**Snrpd2 (Small nuclear ribonucleoprotein Sm D2), Mus musculus (entries 1 to 237 of 475)**

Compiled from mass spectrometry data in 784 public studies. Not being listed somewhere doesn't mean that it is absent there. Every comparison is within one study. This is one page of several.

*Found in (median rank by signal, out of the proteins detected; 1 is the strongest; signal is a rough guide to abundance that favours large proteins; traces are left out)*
* forebrain excitatory neurons [rank 78 of 4700 (1 study)]
* CGR8 cells [rank 98 of 6000 (1 study)]
* pancreatic cancer organoids [rank 99 of 5100 (1 study)]
* round spermatids [rank 160 of 6100 (2 studies, 140 to 170)]
* hepatoma cells [rank 190 of 8600 (1 study)]
* marginal zone B cells [rank 150 of 4900 (1 study)]
* splenic marginal zone B cells [rank 150 of 4900 (1 study)]
* spermatocytes [rank 190 of 7000 (1 study)]
* cultured microglia [rank 230 of 7000 (1 study)]
* small cell lung cancer cells [rank 210 of 5700 (1 study)]
* cancer-associated fibroblasts [rank 210 of 5500 (1 study)]
* hematopoietic progenitor cells [rank 240 of 6600 (1 study)]
* splenic red pulp macrophages [rank 260 of 6400 (1 study)]
* spleen B cells [rank 250 of 5900 (2 studies, 240 to 260)]
* fetal liver HSPCs [rank 200 of 3800 (1 study)]
* MEF cells [rank 240 of 5100 (1 study)]
* inhibitory forebrain neurons [rank 210 of 3800 (1 study)]
* mIMCD-3 cells [rank 250 of 5100 (2 studies, 140 to 360)]
* spermatogonia [rank 280 of 5900 (2 studies, 240 to 320)]
* peritoneal macrophages [rank 300 of 6800 (1 study)]
* pancreatic epithelial cells [rank 270 of 5400 (1 study)]
* Paneth cells [rank 260 of 4600 (1 study)]
* pluripotent stem cells [rank 330 of 7000 (1 study)]
* cardiac outflow tract [rank 330 of 6200 (1 study)]
* activated B cells [rank 370 of 7800 (2 studies, 280 to 470)]
* neuroblastoma tumor [rank 390 of 8200 (2 studies, 350 to 430)]
* bone marrow pro/pre-B cells [rank 280 of 4200 (1 study)]
* spinal cord macrophages [rank 400 of 8400 (1 study)]
* CD8+ T cells [rank 360 of 6500 (15 studies, middle half 280 to 480)]
* head [rank 340 of 5800 (1 study)]
* CD4+ T cells [rank 350 of 6100 (9 studies, middle half 190 to 510)]
* BMA3.1A7 cells [rank 340 of 5500 (1 study)]
* Paneth cells (Mus musculus with Salmonella enterica) [rank 310 of 4600 (1 study)]
* preMegE bone marrow progenitors [rank 300 of 4200 (1 study)]
* kidney medullary cells [rank 300 of 4200 (1 study)]
* ovary [rank 390 of 6900 (2 studies, 210 to 560)]
* mast cells [rank 380 of 6600 (1 study)]
* posterior presomitic mesoderm [rank 400 of 7400 (1 study)]
* activated splenocytes [rank 340 of 5000 (1 study)]
* preCFU-E bone marrow progenitors [rank 320 of 4400 (1 study)]
* tenocytes [rank 380 of 6200 (1 study)]
* somites [rank 420 of 7500 (1 study)]
* neocortex [rank 360 of 5100 (1 study)]
* ML-1 cells [rank 420 of 7000 (1 study)]
* anterior presomitic mesoderm [rank 440 of 7500 (1 study)]
* RIL-175 cells [rank 220 of 1900 (1 study)]
* peritoneal exudate cells [rank 360 of 4700 (1 study)]
* microglia [rank 400 of 5600 (10 studies, middle half 220 to 580)]
* BV-2 cells [rank 420 of 6000 (5 studies, 320 to 550)]
* kidney glomerulus [rank 510 of 8800 (1 study)]
* T-cell blasts [rank 360 of 4100 (1 study)]
* cytotoxic T cells [rank 450 of 6600 (5 studies, 440 to 510)]
* intestinal epithelial cells [rank 480 of 7300 (1 study)]
* neural retina [rank 450 of 6200 (2 studies, 320 to 580)]
* embryonic stem cells [rank 400 of 4900 (26 studies, middle half 290 to 570)]
* IMG microglial cells [rank 510 of 7700 (2 studies, 440 to 570)]
* pancreatic cancer cells [rank 500 of 7100 (1 study)]
* leukemia stem cells [rank 470 of 6100 (2 studies, 230 to 710)]
* embryonic fibroblasts [rank 420 of 4800 (26 studies, middle half 400 to 760)]
* peritoneal mast cells [rank 420 of 4700 (1 study)]
* spleen [rank 470 of 6100 (13 studies, middle half 360 to 1100)]
* small intestine [rank 470 of 6000 (2 studies, 320 to 620)]
* naive CD8+ T cells [rank 420 of 4700 (2 studies, 190 to 650)]
* blood progenitor cells [rank 560 of 8300 (1 study)]
* cerebral microvessels [rank 300 of 2300 (1 study)]
* primary myoblasts [rank 440 of 5000 (2 studies, 390 to 490)]
* J774A.1 cells [rank 480 of 5900 (1 study)]
* bone marrow monocytes [rank 400 of 4100 (1 study)]
* primary neurons [rank 610 of 9200 (1 study)]
* RAW264.7 cells [rank 460 of 5300 (3 studies, 220 to 650)]
* muscle stem cells [rank 490 of 5900 (2 studies, 420 to 550)]
* Neuro-2a cells [rank 460 of 5200 (4 studies, 250 to 1000)]
* retinal progenitor cells [rank 440 of 4700 (1 study)]
* Pfa1 embryonic fibroblasts [rank 280 of 1900 (1 study)]
* lymph node T cells [rank 550 of 7000 (1 study)]
* AML12 cells [rank 420 of 4100 (3 studies, 410 to 450)]
* glomeruli [rank 650 of 9700 (1 study)]
* pre-B cells [rank 370 of 3000 (2 studies, 270 to 460)]
* neural progenitor cells [rank 320 of 2400 (3 studies, 210 to 370)]
* LSK hematopoietic stem and progenitor cells [rank 260 of 1500 (1 study)]
* paw skin [rank 560 of 6900 (2 studies, 400 to 720)]
* glomerular endothelial cells [rank 430 of 4000 (1 study)]
* Hepa 1-6 cells [rank 540 of 6100 (2 studies, 340 to 730)]
* natural killer cells [rank 460 of 4600 (2 studies, 130 to 800)]
* dorsal root ganglion [rank 620 of 7900 (3 studies, 460 to 1300)]
* large intestine [rank 610 of 7300 (1 study)]
* T cells [rank 510 of 5100 (4 studies, 340 to 840)]
* induced regulatory T cells [rank 440 of 3800 (1 study)]
* retina [rank 440 of 3800 (14 studies, middle half 360 to 780)]
* jejunum [rank 480 of 4500 (4 studies, 240 to 670)]
* MutuDC cells [rank 580 of 6400 (1 study)]
* mammary tumor cells [rank 380 of 2800 (2 studies, 330 to 440)]
* hematopoietic stem cells [rank 290 of 1500 (3 studies, 150 to 370)]
* γδT17 cells [rank 580 of 6100 (1 study)]
* gastruloids [rank 540 of 5000 (1 study)]
* thoracic aorta [rank 670 of 7900 (1 study)]
* Pfa1 cells [rank 480 of 4100 (1 study)]
* naive CD4+ T cells [rank 450 of 3500 (4 studies, 380 to 1200)]
* Th17 cells [rank 520 of 4600 (2 studies, 320 to 720)]
* kidney abscess (Mus musculus with Staphylococcus aureus) [rank 350 of 2100 (1 study)]
* AML cells [rank 580 of 5600 (1 study)]
* abscess interface (Mus musculus with Staphylococcus aureus) [rank 360 of 2200 (1 study)]
* liver-recruited macrophages [rank 530 of 4600 (1 study)]
* EpH4 cells [rank 330 of 1800 (1 study)]
* LM3 cells [rank 600 of 5800 (1 study)]
* immortalized bone marrow-derived macrophages [rank 530 of 4400 (5 studies, 380 to 1600)]
* bone marrow [rank 530 of 4400 (4 studies, 330 to 930)]
* CLU177 cells [rank 520 of 4100 (1 study)]
* bone marrow inflammatory monocytes [rank 660 of 6700 (1 study)]
* cortical neurons [rank 560 of 4900 (9 studies, middle half 480 to 880)]
* blood myeloid cells [rank 630 of 6000 (1 study)]
* bEnd.3 cells [rank 600 of 5300 (2 studies, 560 to 630)]
* muscle satellite cells [rank 420 of 2700 (1 study)]
* CT26 cells [rank 380 of 2100 (1 study)]
* mesangial cells [rank 510 of 3500 (1 study)]
* intestinal organoids [rank 600 of 4600 (3 studies, 470 to 640)]
* cecal submucosal edema [rank 400 of 2100 (1 study)]
* colon (Mus musculus with Citrobacter rodentium) [rank 620 of 4700 (1 study)]
* prostate [rank 500 of 3100 (2 studies, 490 to 510)]
* MPC3 cells [rank 450 of 2500 (1 study)]
* colon epithelial cells [rank 620 of 4700 (5 studies, 560 to 1500)]
* Hoxb8-derived macrophages [rank 650 of 5100 (2 studies, 340 to 960)]
* B cells [rank 700 of 6000 (3 studies, 530 to 940)]
* neural stem cells [rank 540 of 3600 (4 studies, 360 to 890)]
* macrophages [rank 680 of 5500 (2 studies, 670 to 690)]
* Hoxb8 progenitor cells [rank 630 of 4800 (1 study)]
* C2C12 cells [rank 720 of 6100 (2 studies, 490 to 940)]
* liver sinusoidal endothelial cells [rank 750 of 6500 (1 study)]
* activated CD4+ T cells [rank 630 of 4600 (2 studies, 580 to 690)]
* cortical cultures (Mus musculus with Human alphaherpesvirus 1) [rank 610 of 4100 (1 study)]
* cortical neurons (Mus musculus with West Nile virus) [rank 660 of 4800 (1 study)]
* tail tendon [rank 460 of 2300 (1 study)]
* embryonic cerebral cortex [rank 760 of 6200 (2 studies, 240 to 1300)]
* lineage-negative bone marrow cells [rank 620 of 4000 (1 study)]
* glomerulus [rank 630 of 4200 (5 studies, 270 to 1500)]
* GT1-7 cells [rank 600 of 3700 (1 study)]
* small intestine epithelium [rank 660 of 4200 (2 studies, 610 to 700)]
* testis [rank 730 of 5200 (9 studies, middle half 530 to 880)]
* alveolar macrophages [rank 650 of 4000 (1 study)]
* calvarial osteoblasts [rank 720 of 4800 (1 study)]
* stomach [rank 900 of 7700 (3 studies, 580 to 950)]
* cerebellum [rank 620 of 3600 (11 studies, middle half 470 to 950)]
* spleen T cells [rank 600 of 3300 (1 study)]
* intestinal crypts [rank 640 of 3800 (2 studies, 380 to 890)]
* NIH-3T3 cells [rank 680 of 4300 (9 studies, middle half 390 to 720)]
* Ba/F3 cells [rank 740 of 4900 (3 studies, 590 to 780)]
* midbrain [rank 750 of 5100 (1 study)]
* spinal cord stem cell cultures [rank 740 of 4900 (1 study)]
* Hoxb8-FL cells [rank 550 of 2600 (1 study)]
* Y1 cells [rank 620 of 3400 (1 study)]
* C2C12 myotubes [rank 660 of 3800 (3 studies, 500 to 800)]
* rod photoreceptors [rank 350 of 1100 (1 study)]
* cortical cultures [rank 700 of 4200 (1 study)]
* fibroblasts [rank 860 of 6400 (2 studies, 550 to 1200)]
* thymus [rank 960 of 7800 (3 studies, 230 to 970)]
* lung adenocarcinoma cells [rank 810 of 5500 (1 study)]
* E0771 cells [rank 840 of 6000 (1 study)]
* heart endothelial cells [rank 310 of 820 (1 study)]
* forepaw [rank 650 of 3500 (1 study)]
* brain endothelial cells [rank 680 of 3700 (6 studies, 380 to 1100)]
* RAW264.7 cells (Mus musculus with Streptococcus suis) [rank 590 of 2800 (1 study)]
* blastocyst [rank 730 of 4200 (5 studies, 490 to 1300)]
* bone marrow neutrophils [rank 690 of 3700 (4 studies, 320 to 930)]
* cortical GFP-negative cells [rank 720 of 3900 (2 studies, 630 to 800)]
* skeletal muscle endothelial cells [rank 320 of 810 (1 study)]
* colon epithelium (Mus musculus with Citrobacter rodentium) [rank 930 of 6300 (1 study)]
* gonadal adipose tissue [rank 940 of 6400 (1 study)]
* splenic CD4+ T cells [rank 490 of 1700 (1 study)]
* lung fibroblasts [rank 1000 of 7100 (1 study)]
* NSC-34 cells [rank 960 of 6300 (1 study)]
* embryo [rank 900 of 5400 (2 studies, 330 to 1500)]
* iKras PDAC cells [rank 880 of 5100 (1 study)]
* dentate gyrus granule cell layer [rank 750 of 3700 (1 study)]
* KP-1 cells [rank 740 of 3600 (1 study)]
* LLC cells [rank 920 of 5500 (1 study)]
* osteoclasts [rank 730 of 3400 (1 study)]
* skin [rank 640 of 2600 (4 studies, 480 to 1000)]
* cochlea [rank 480 of 1500 (1 study)]
* preosteoclasts [rank 940 of 5600 (1 study)]
* lens [rank 700 of 3100 (2 studies, 680 to 720)]
* diaphragm [rank 1000 of 6100 (1 study)]
* lung [rank 970 of 5700 (18 studies, middle half 670 to 1500)]
* pancreatic islets [rank 950 of 5500 (5 studies, 460 to 1500)]
* hepatocytes [rank 1000 of 6600 (3 studies, 720 to 1100)]
* olfactory bulb [rank 780 of 3600 (3 studies, 630 to 1100)]
* gonadal white adipocytes [rank 1100 of 7600 (1 study)]
* Th2 cells [rank 1100 of 7200 (2 studies, 450 to 1800)]
* kidney tubules [rank 1000 of 6100 (2 studies, 870 to 1200)]
* lung tumor [rank 940 of 5000 (2 studies, 600 to 1300)]
* kidney cortex [rank 560 of 1800 (1 study)]
* lung endothelial cells [rank 400 of 900 (1 study)]
* bone marrow-derived macrophages [rank 910 of 4300 (12 studies, middle half 590 to 1200)]
* blood basophils [rank 840 of 3700 (1 study)]
* ileum [rank 550 of 1600 (3 studies, 300 to 1100)]
* MIN6 cells [rank 1000 of 5600 (2 studies, 670 to 1400)]
* intestine [rank 1100 of 6000 (4 studies, 400 to 1900)]
* embryo head [rank 1200 of 7400 (1 study)]
* pelvis [rank 1100 of 6100 (1 study)]
* bone marrow-derived macrophages (Mus musculus with Mycobacterium avium) [rank 660 of 2100 (1 study)]
* C2C12 myoblasts [rank 590 of 1700 (1 study)]
* calvaria [rank 970 of 4600 (1 study)]
* immortalized macrophages [rank 840 of 3400 (2 studies, 680 to 1000)]
* forearm bone [rank 1200 of 6400 (1 study)]
* N9 microglia [rank 1200 of 6300 (1 study)]
* saliva [rank 780 of 2700 (1 study)]
* distal colon [rank 1200 of 6000 (1 study)]
* granulosa cells [rank 860 of 3200 (1 study)]
* lung neutrophils [rank 960 of 4000 (2 studies, 510 to 1400)]
* femur [rank 920 of 3700 (2 studies, 640 to 1200)]
* subcutaneous white adipose tissue [rank 1200 of 6100 (3 studies, 890 to 2000)]
* kidney [rank 1100 of 5100 (25 studies, middle half 820 to 1600)]
* B16 cells [rank 1100 of 5600 (1 study)]
* Renca cells [rank 470 of 920 (1 study)]
* circle of Willis [rank 970 of 4000 (1 study)]
* KPK cells [rank 940 of 3700 (1 study)]
* skin fibroblasts [rank 1100 of 5400 (1 study)]
* 3T3-L1 adipocytes [rank 850 of 3000 (1 study)]
* bone marrow stromal cells [rank 440 of 800 (1 study)]
* hippocampal neurons [rank 1300 of 7300 (2 studies, 1000 to 1600)]
* pancreas [rank 1100 of 4800 (4 studies, 280 to 1500)]
* back skin [rank 940 of 3600 (1 study)]
* proximal colon [rank 1200 of 5900 (1 study)]
* frontal cortex [rank 1200 of 5400 (2 studies, 780 to 1600)]
* suprachiasmatic nucleus [rank 620 of 1500 (1 study)]
* left atrium [rank 1200 of 5300 (2 studies, 850 to 1500)]
* sublingual gland [rank 1000 of 3900 (1 study)]
* bone marrow-derived dendritic cells [rank 880 of 2900 (2 studies, 730 to 1000)]
* B16-F10 cells [rank 1400 of 7400 (1 study)]
* astrocytes [rank 1400 of 6800 (2 studies, 840 to 1900)]
* prefrontal cortex [rank 1200 of 5600 (4 studies, 910 to 2000)]
* activated T cells [rank 800 of 2300 (1 study)]
* right atrium [rank 1200 of 5500 (2 studies, 910 to 1600)]
* cecum [rank 1100 of 4200 (1 study)]
* reprogrammed hepatocytes [rank 1000 of 3800 (1 study)]
* colon crypt stem cells [rank 680 of 1600 (1 study)]
* brainstem [rank 1200 of 5000 (2 studies, 830 to 1600)]
* aortic root [rank 840 of 2400 (1 study)]